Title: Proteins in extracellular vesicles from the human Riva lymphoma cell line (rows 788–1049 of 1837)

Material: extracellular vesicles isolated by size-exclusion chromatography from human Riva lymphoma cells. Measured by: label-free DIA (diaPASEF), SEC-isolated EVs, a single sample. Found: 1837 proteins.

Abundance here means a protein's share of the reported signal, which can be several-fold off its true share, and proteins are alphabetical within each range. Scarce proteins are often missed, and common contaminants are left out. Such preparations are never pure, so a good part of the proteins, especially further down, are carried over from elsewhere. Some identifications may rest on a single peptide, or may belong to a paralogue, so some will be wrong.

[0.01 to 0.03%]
Gene	Accession	Protein name	Known location
A2ML1	A8K2U0	Alpha-2-macroglobulin-like protein 1	secreted
ABCD3	P28288	ATP-binding cassette sub-family D member 3	peroxisome
ABCE1	P61221	ATP-binding cassette sub-family E member 1	cytoplasm and mitochondrion
ACACA	Q13085	Acetyl-CoA carboxylase 1	cytoplasm and cytosol
ACAP1	Q15027	Arf-GAP with coiled-coil, ANK repeat and PH domain-containing protein 1	recycling endosome membrane
ACTR1B	P42025	Beta-centractin	cytoplasm and cytoskeleton
ACYP1	P07311	Acylphosphatase-1	
ADCY7	P51828	Adenylate cyclase type 7	membrane
ADH5	P11766	Alcohol dehydrogenase class-3	cytoplasm
AGL	P35573	Glycogen debranching enzyme	cytoplasm
AKT2	P31751	RAC-beta serine/threonine-protein kinase	cytoplasm and nucleus
ALDH9A1	P49189	4-trimethylaminobutyraldehyde dehydrogenase	cytoplasm and cytosol
ANAPC7	Q9UJX3	Anaphase-promoting complex subunit 7	cytoplasm and cytoskeleton
ANKRD13A	Q8IZ07	Ankyrin repeat domain-containing protein 13A	cell membrane and late endosome
ANP32B	Q92688	Acidic leucine-rich nuclear phosphoprotein 32 family member B	nucleus and cytoplasm
ANP32E	Q9BTT0	Acidic leucine-rich nuclear phosphoprotein 32 family member E	cytoplasm and nucleus
ANXA4	P09525	Annexin A4	zymogen granule membrane
AP1S2	P56377	AP-1 complex subunit sigma-2	Golgi and cytoplasmic vesicle membrane
API5	Q9BZZ5	Apoptosis inhibitor 5	nucleus and cytoplasm
APRT	P07741	Adenine phosphoribosyltransferase	cytoplasm
ARPC2	O15144	Actin-related protein 2/3 complex subunit 2	cytoplasm and cytoskeleton
ASL	P04424	Argininosuccinate lyase	
ATP2B1	P20020	Plasma membrane calcium-transporting ATPase 1	cell membrane and basolateral cell membrane
ATP6V0D1	P61421	V-type proton ATPase subunit d 1	membrane and lysosome
ATP6V1A	P38606	V-type proton ATPase catalytic subunit A	cytoplasm and cytosol
ATP6V1B2	P21281	V-type proton ATPase subunit B, brain isoform	apical cell membrane and melanosome
BAZ1B	Q9UIG0	Tyrosine-protein kinase BAZ1B	nucleus
BCAM	P50895	Basal cell adhesion molecule	cell membrane
BCAT1	P54687	Branched-chain-amino-acid aminotransferase, cytosolic	cytoplasm
BCL2	P10415	Apoptosis regulator Bcl-2	mitochondrion and nucleus
BUB3	O43684	Mitotic checkpoint protein BUB3	nucleus and chromosome
CADM1	Q9BY67	Cell adhesion molecule 1	cell membrane and synapse
CAPZA1	P52907	F-actin-capping protein subunit alpha-1	cytoplasm and cytoskeleton
CBLB	Q13191	E3 ubiquitin-protein ligase CBL-B	cytoplasm
CCDC50	Q8IVM0	Coiled-coil domain-containing protein 50	cytoplasm
CD19	P15391	B-lymphocyte antigen CD19	cell membrane and membrane raft
CD44	P16070	CD44 antigen	cell membrane and cell projection
CDK2	P24941	Cyclin-dependent kinase 2	cytoplasm and cytoskeleton
CLASP1	Q7Z460	CLIP-associating protein 1	cytoplasm and cytoskeleton
CLEC11A	Q9Y240	C-type lectin domain family 11 member A	cytoplasm and secreted
COL6A1	P12109	Collagen alpha-1(VI) chain	secreted and extracellular space
COMT	P21964	Catechol O-methyltransferase	cytoplasm and cell membrane
COPA	P53621	Coatomer subunit alpha	cytoplasm and Golgi
COPS3	Q9UNS2	COP9 signalosome complex subunit 3	cytoplasm and nucleus
COPS4	Q9BT78	COP9 signalosome complex subunit 4	cytoplasm and nucleus
COX6B1	P14854	Cytochrome c oxidase subunit 6B1	mitochondrion
CPNE3	O75131	Copine-3	nucleus and cytoplasm
CRKL	P46109	Crk-like protein	
CSNK1G2	P78368	Casein kinase I isoform gamma-2	cytoplasm and cell cortex
CSNK2A2	P19784	Casein kinase II subunit alpha'	nucleus and cytoplasm
CTSD	P07339	Cathepsin D	lysosome and melanosome
CUL3	Q13618	Cullin-3	nucleus and Golgi
CUTA	O60888	Protein CutA	
CYB5B	O43169	Cytochrome b5 type B	mitochondrion
DAAM1	Q9Y4D1	Disheveled-associated activator of morphogenesis 1	cytoplasm and cytoskeleton
DAG1	Q14118	Dystroglycan 1	secreted and extracellular space
DARS1	P14868	Aspartate--tRNA ligase, cytoplasmic	cytoplasm and cytosol
DBNL	Q9UJU6	Drebrin-like protein	cytoplasm and cytoskeleton
DCTD	P32321	Deoxycytidylate deaminase	
DCTN1	Q14203	Dynactin subunit 1	cytoplasm and cytoskeleton
DCUN1D5	Q9BTE7	DCN1-like protein 5	nucleus and cytoplasm
DDX18	Q9NVP1	ATP-dependent RNA helicase DDX18	nucleus and nucleolus
DDX3X	O00571	ATP-dependent RNA helicase DDX3X	cell membrane and nucleus
DDX42	Q86XP3	ATP-dependent RNA helicase DDX42	cytoplasm and nucleus
DLAT	P10515	Dihydrolipoyllysine-residue acetyltransferase component of pyruvate dehydrogenase complex, mitochondrial	mitochondrion
DNPH1	O43598	5-hydroxymethyl-dUMP N-hydrolase	cytoplasm and nucleus
DTX1	Q86Y01	E3 ubiquitin-protein ligase DTX1	cytoplasm and nucleus
EFTUD2	Q15029	116 kDa U5 small nuclear ribonucleoprotein component	nucleus
EIF2B2	P49770	Translation initiation factor eIF2B subunit beta	cytoplasm and cytosol
EIF4A2	Q14240	Eukaryotic initiation factor 4A-II	
EIF4E	P06730	Eukaryotic translation initiation factor 4E	cytoplasm and p-body
EML2	O95834	Echinoderm microtubule-associated protein-like 2	cytoplasm and cytoskeleton
EML4	Q9HC35	Echinoderm microtubule-associated protein-like 4	cytoplasm and cytoskeleton
ENAH	Q8N8S7	Protein enabled homolog	cytoplasm and cytoskeleton
ENOPH1	Q9UHY7	Enolase-phosphatase E1	cytoplasm and nucleus
EPB41L5	Q9HCM4	Band 4.1-like protein 5	cytoplasm and cell junction
EXT2	Q93063	Exostosin-2	Golgi and endoplasmic reticulum
FAM89A	Q96GI7	Protein FAM89A	
FAT4	Q6V0I7	Protocadherin Fat 4	membrane
FBXO7	Q9Y3I1	F-box only protein 7	cytoplasm and nucleus
FNTA	P49354	Protein farnesyltransferase/geranylgeranyltransferase type-1 subunit alpha	
FRMD3	A2A2Y4	FERM domain-containing protein 3	membrane
FUCA1	P04066	Tissue alpha-L-fucosidase	lysosome
GAB1	Q13480	GRB2-associated-binding protein 1	
GALNT5	Q7Z7M9	Polypeptide N-acetylgalactosaminyltransferase 5	Golgi
GART	P22102	Trifunctional purine biosynthetic protein adenosine-3	
GCSAM	Q8N6F7	Germinal center-associated signaling and motility protein	cytoplasm and cell membrane
GGCT	O75223	Gamma-glutamylcyclotransferase	
GID8	Q9NWU2	Glucose-induced degradation protein 8 homolog	cytoplasm and nucleus
GLRX3	O76003	Glutaredoxin-3	cytoplasm and cytosol
GNB4	Q9HAV0	Guanine nucleotide-binding protein subunit beta-4	
GNPDA2	Q8TDQ7	Glucosamine-6-phosphate deaminase 2	cytoplasm
GSK3A	P49840	Glycogen synthase kinase-3 alpha	
GSS	P48637	Glutathione synthetase	
HADHB	P55084	Trifunctional enzyme subunit beta, mitochondrial	mitochondrion and endoplasmic reticulum
HAPLN1	P10915	Hyaluronan and proteoglycan link protein 1	secreted and extracellular space
HGS	O14964	Hepatocyte growth factor-regulated tyrosine kinase substrate	cytoplasm and early endosome membrane
HLA-DPB1	P04440	HLA class II histocompatibility antigen, DP beta 1 chain	cell membrane and endoplasmic reticulum
HLA-DRB1	P01911	HLA class II histocompatibility antigen, DRB1 beta chain	cell membrane and endoplasmic reticulum
HNRNPA3	P51991	Heterogeneous nuclear ribonucleoprotein A3	nucleus
HNRNPAB	Q99729	Heterogeneous nuclear ribonucleoprotein A/B	nucleus and cytoplasm
HNRNPM	P52272	Heterogeneous nuclear ribonucleoprotein M	nucleus and nucleolus
HP1BP3	Q5SSJ5	Heterochromatin protein 1-binding protein 3	nucleus and chromosome
HSPA5	P11021	Endoplasmic reticulum chaperone BiP	endoplasmic reticulum and melanosome
IARS1	P41252	Isoleucine--tRNA ligase, cytoplasmic	cytoplasm and cytosol
ICAM1	P05362	Intercellular adhesion molecule 1	membrane
IDH2	P48735	Isocitrate dehydrogenase [NADP], mitochondrial	mitochondrion
IDI1	Q13907	Isopentenyl-diphosphate Delta-isomerase 1	peroxisome
IGF2BP1	Q9NZI8	Insulin-like growth factor 2 mRNA-binding protein 1	nucleus and cytoplasm
IGFALS	P35858	Insulin-like growth factor-binding protein complex acid labile subunit	secreted and extracellular space
IST1	P53990	IST1 homolog	cytoplasmic vesicle and cytoplasm
ITGA3	P26006	Integrin alpha-3	cell membrane and cell projection
ITGB1	P05556	Integrin beta-1	cell membrane and cell projection
ITPA	Q9BY32	Inosine triphosphate pyrophosphatase	cytoplasm
JAK1	P23458	Tyrosine-protein kinase JAK1	endomembrane system
KPNA1	P52294	Importin subunit alpha-5	cytoplasm and nucleus
LAMA2	P24043	Laminin subunit alpha-2	secreted and extracellular space
LDHB	P07195	L-lactate dehydrogenase B chain	cytoplasm and mitochondrion
LGALSL	Q3ZCW2	Galectin-related protein	
LIMS1	P48059	LIM and senescent cell antigen-like-containing domain protein 1	cell junction and focal adhesion
LMAN1	P49257	Protein ERGIC-53	endoplasmic reticulum and Golgi
LPXN	O60711	Leupaxin	cytoplasm and cell junction
LYPLA1	O75608	Acyl-protein thioesterase 1	cytoplasm and cell membrane
MAPRE2	Q15555	Microtubule-associated protein RP/EB family member 2	cytoplasm and cytoskeleton
MCCC2	Q9HCC0	Methylcrotonoyl-CoA carboxylase beta chain, mitochondrial	mitochondrion
MCM2	P49736	DNA replication licensing factor MCM2	nucleus and chromosome
MEP1A	Q16819	Meprin A subunit alpha	membrane
METAP2	P50579	Methionine aminopeptidase 2	cytoplasm
MPST	P25325	3-mercaptopyruvate sulfurtransferase	cytoplasm and mitochondrion
MVB12A	Q96EY5	Multivesicular body subunit 12A	cytoplasm and nucleus
MVD	P53602	Diphosphomevalonate decarboxylase	cytoplasm
MYL12B/MYL12A	O14950	Myosin regulatory light chain 12B	
NAA15	Q9BXJ9	N-alpha-acetyltransferase 15, NatA auxiliary subunit	cytoplasm and nucleus
NCAPG	Q9BPX3	Condensin complex subunit 3	nucleus and cytoplasm
NEDD8	Q15843	Ubiquitin-like protein NEDD8	nucleus
NOL6	Q9H6R4	Nucleolar protein 6	nucleus and nucleolus
NOP56	O00567	Nucleolar protein 56	nucleus and nucleolus
NOSTRIN	Q8IVI9	Nostrin	cell membrane and cytoplasmic vesicle
NOTCH4	Q99466	Neurogenic locus notch homolog protein 4	cell membrane and nucleus
NRBP1	Q9UHY1	Nuclear receptor-binding protein	cytoplasm and cell cortex
OGA	O60502	Protein O-GlcNAcase	nucleus and cytoplasm
OGDH	Q02218	2-oxoglutarate dehydrogenase complex component E1	mitochondrion and nucleus
OSTF1	Q92882	Osteoclast-stimulating factor 1	cytoplasm
PA2G4	Q9UQ80	Proliferation-associated protein 2G4	cytoplasm and nucleus
PABPC1	P11940	Polyadenylate-binding protein 1	cytoplasm and stress granule
PACSIN2	Q9UNF0	Protein kinase C and casein kinase substrate in neurons protein 2	cytoplasm and cytoskeleton
PANK4	Q9NVE7	4'-phosphopantetheine phosphatase	cytoplasm
PAPSS1	O43252	Bifunctional 3'-phosphoadenosine 5'-phosphosulfate synthase 1	
PBLD	P30039	Phenazine biosynthesis-like domain-containing protein	
PCBP1	Q15365	Poly(rC)-binding protein 1	nucleus and cytoplasm
PCBP2	Q15366	Poly(rC)-binding protein 2	nucleus and cytoplasm
PDIA4	P13667	Protein disulfide-isomerase A4	endoplasmic reticulum and melanosome
PDXK	O00764	Pyridoxal kinase	cytoplasm and cytosol
PDXP	Q96GD0	Chronophin	cytoplasm and cytosol
PELP1	Q8IZL8	Proline-, glutamic acid- and leucine-rich protein 1	nucleus and nucleolus
PFDN4	Q9NQP4	Prefoldin subunit 4	nucleus and cytoplasm
PFKM	P08237	ATP-dependent 6-phosphofructokinase, muscle type	cytoplasm
PGAM5	Q96HS1	Serine/threonine-protein phosphatase PGAM5, mitochondrial	mitochondrion
PGLS	O95336	6-phosphogluconolactonase	cytoplasm
PGM1	P36871	Phosphoglucomutase-1	cytoplasm
PIK3R1	P27986	Phosphatidylinositol 3-kinase regulatory subunit alpha	
PIP4K2A	P48426	Phosphatidylinositol 5-phosphate 4-kinase type-2 alpha	cell membrane and nucleus
PKD1	P98161	Polycystin-1	cell membrane and cell projection
PKHD1L1	Q86WI1	Fibrocystin-L	membrane and cell projection
PLBD1	Q6P4A8	Phospholipase B-like 1	lysosome
PLXNB2	O15031	Plexin-B2	cell membrane
PRCP	P42785	Lysosomal Pro-X carboxypeptidase	lysosome
PRPF4	O43172	U4/U6 small nuclear ribonucleoprotein Prp4	nucleus
PSMB5	P28074	Proteasome subunit beta type-5	cytoplasm and nucleus
PSMB9	P28065	Proteasome subunit beta type-9	cytoplasm and nucleus
PSMC4	P43686	26S proteasome regulatory subunit 6B	cytoplasm and nucleus
PSMC5	P62195	26S proteasome regulatory subunit 8	cytoplasm and nucleus
PSMC6	P62333	26S proteasome regulatory subunit 10B	cytoplasm and nucleus
PSMD11	O00231	26S proteasome non-ATPase regulatory subunit 11	nucleus and cytoplasm
PSME3	P61289	Proteasome activator complex subunit 3	nucleus and cytoplasm
PSMG4	Q5JS54	Proteasome assembly chaperone 4	
PTPN1	P18031	Tyrosine-protein phosphatase non-receptor type 1	endoplasmic reticulum
PTPN2	P17706	Tyrosine-protein phosphatase non-receptor type 2	endoplasmic reticulum and nucleus
PTPN23	Q9H3S7	Tyrosine-protein phosphatase non-receptor type 23	nucleus and cytoplasm
PUF60	Q9UHX1	Poly(U)-binding-splicing factor PUF60	nucleus
RAB10	P61026	Ras-related protein Rab-10	cytoplasmic vesicle membrane and Golgi
RAB21	Q9UL25	Ras-related protein Rab-21	endoplasmic reticulum and Golgi
RAB2B	Q8WUD1	Ras-related protein Rab-2B	cell membrane and endoplasmic reticulum
RAB4B	P61018	Ras-related protein Rab-4B	cell membrane and early endosome membrane
RAB5C	P51148	Ras-related protein Rab-5C	cell membrane and early endosome membrane
RAB8A	P61006	Ras-related protein Rab-8A	cell membrane and Golgi
RAD50	Q92878	DNA repair protein RAD50	nucleus and chromosome
RALGPS2	Q86X27	Ras-specific guanine nucleotide-releasing factor RalGPS2	cytoplasm and cell membrane
RASA4B/RASA4	C9J798	Ras GTPase-activating protein 4B	cytoplasm and cytosol
RASAL1	O95294	RasGAP-activating-like protein 1	
RBBP4	Q09028	Histone-binding protein RBBP4	nucleus and chromosome
RBMX	P38159	RNA-binding motif protein, X chromosome	nucleus
RCC1	P18754	Regulator of chromosome condensation	nucleus and chromosome
RFC1	P35251	Replication factor C subunit 1	nucleus
RHBDF2	Q6PJF5	Inactive rhomboid protein 2	endoplasmic reticulum and cell membrane
RHOF	Q9HBH0	Rho-related GTP-binding protein RhoF	cell membrane and cytoplasm
RIC8A	Q9NPQ8	Chaperone Ric-8A	cytoplasm and cell cortex
RILPL2	Q969X0	RILP-like protein 2	cytoplasm and cytosol
RNPEP	Q9H4A4	Aminopeptidase B	secreted
RPA2	P15927	Replication protein A 32 kDa subunit	nucleus and pml body
RPA3	P35244	Replication protein A 14 kDa subunit	nucleus
RPL14	P50914	Large ribosomal subunit protein eL14	cytoplasm
RPL18	Q07020	Large ribosomal subunit protein eL18	cytoplasm and cytosol
RPL27A	P46776	Large ribosomal subunit protein uL15	cytoplasm
RPLP1	P05386	Large ribosomal subunit protein P1	
RPRD1B	Q9NQG5	Regulation of nuclear pre-mRNA domain-containing protein 1B	nucleus
RPS13	P62277	Small ribosomal subunit protein uS15	cytoplasm and nucleus
RPS28	P62857	Small ribosomal subunit protein eS28	cytoplasm and cytosol
RPS6KA3	P51812	Ribosomal protein S6 kinase alpha-3	nucleus and cytoplasm
SEC11A	P67812	Signal peptidase complex catalytic subunit SEC11A	endoplasmic reticulum
SEC61A1	P61619	Protein transport protein Sec61 subunit alpha isoform 1	endoplasmic reticulum
SEPTIN1	Q8WYJ6	Septin-1	cytoplasm and cytoskeleton
SEPTIN6	Q14141	Septin-6	cytoplasm and cytoskeleton
SERPINB13	Q9UIV8	Serpin B13	cytoplasm
SF3A1	Q15459	Splicing factor 3A subunit 1	nucleus
SGTA	O43765	Small glutamine-rich tetratricopeptide repeat-containing protein alpha	cytoplasm and nucleus
SH3GL1	Q99961	Endophilin-A2	cytoplasm and early endosome membrane
SHKBP1	Q8TBC3	SH3KBP1-binding protein 1	lysosome
SKIC2	Q15477	Superkiller complex protein 2	nucleus and cytoplasm
SLC29A1	Q99808	Equilibrative nucleoside transporter 1	basolateral cell membrane and apical cell membrane
SMC4	Q9NTJ3	Structural maintenance of chromosomes protein 4	nucleus and cytoplasm
SNRPD2	P62316	Small nuclear ribonucleoprotein Sm D2	cytoplasm and cytosol
SNX5	Q9Y5X3	Sorting nexin-5	endosome and early endosome
SORD	Q00796	Sorbitol dehydrogenase	mitochondrion and cell projection
SPAG9	O60271	C-Jun-amino-terminal kinase-interacting protein 4	cytoplasm and perinuclear region
SRGAP2	O75044	SLIT-ROBO Rho GTPase-activating protein 2	cell membrane and cell projection
SRP14	P37108	Signal recognition particle 14 kDa protein	cytoplasm
SRRT	Q9BXP5	Serrate RNA effector molecule homolog	nucleus and nucleoplasm
SRSF5	Q13243	Serine/arginine-rich splicing factor 5	nucleus
ST13	P50502	Hsc70-interacting protein	cytoplasm
ST8SIA4	Q92187	CMP-N-acetylneuraminate-poly-alpha-2,8-sialyltransferase	Golgi and secreted
STIP1	P31948	Stress-induced-phosphoprotein 1	cytoplasm and nucleus
SUSD3	Q96L08	Sushi domain-containing protein 3	cell membrane
SWAP70	Q9UH65	Switch-associated protein 70	cytoplasm and cell membrane
SYNCRIP	O60506	Heterogeneous nuclear ribonucleoprotein Q	cytoplasm and microsome
TBCB	Q99426	Tubulin-folding cofactor B	cytoplasm and cytoskeleton
TBCE	Q15813	Tubulin-specific chaperone E	cytoplasm and cytoskeleton
TECPR1	Q7Z6L1	Tectonin beta-propeller repeat-containing protein 1	cytoplasmic vesicle and autophagosome membrane
TESC	Q96BS2	Calcineurin B homologous protein 3	nucleus and cytoplasm
TGFB1	P01137	Transforming growth factor beta-1 proprotein	secreted and extracellular space
TGFB1I1	O43294	Transforming growth factor beta-1-induced transcript 1 protein	cell junction and focal adhesion
THOC2	Q8NI27	THO complex subunit 2	nucleus and cytoplasm
THOC6	Q86W42	THO complex subunit 6	nucleus
TIPRL	O75663	TIP41-like protein	cytoplasm
TMCO1	Q9UM00	Calcium load-activated calcium channel	endoplasmic reticulum and Golgi
TMED2	Q15363	Transmembrane emp24 domain-containing protein 2	cytoplasmic vesicle membrane and cytoplasmic vesicle
TNPO1	Q92973	Transportin-1	cytoplasm and nucleus
TSN	Q15631	Translin	cytoplasm and nucleus
TSTD1	Q8NFU3	Thiosulfate:glutathione sulfurtransferase	cytoplasm and perinuclear region
TUBB6	Q9BUF5	Tubulin beta-6 chain	cytoplasm and cytoskeleton
TUBG1/TUBG2	P23258	Tubulin gamma-1 chain	cytoplasm and cytoskeleton
TXN	P10599	Thioredoxin	nucleus and cytoplasm
UBA6	A0AVT1	Ubiquitin-like modifier-activating enzyme 6	
UGDH	O60701	UDP-glucose 6-dehydrogenase	
VAV2	P52735	Guanine nucleotide exchange factor VAV2	
VPS4A	Q9UN37	Vacuolar protein sorting-associated protein 4A	late endosome membrane and midbody
VTA1	Q9NP79	Vacuolar protein sorting-associated protein VTA1 homolog	cytoplasm and endosome membrane
WARS1	P23381	Tryptophan--tRNA ligase, cytoplasmic	cytoplasm
WAS	P42768	Actin nucleation-promoting factor WAS	cytoplasm and cytoskeleton
XRCC5	P13010	X-ray repair cross-complementing protein 5	nucleus and nucleolus
YWHAG	P61981	14-3-3 protein gamma	cytoplasm and cytosol
ZFAND2B	Q8WV99	AN1-type zinc finger protein 2B	endoplasmic reticulum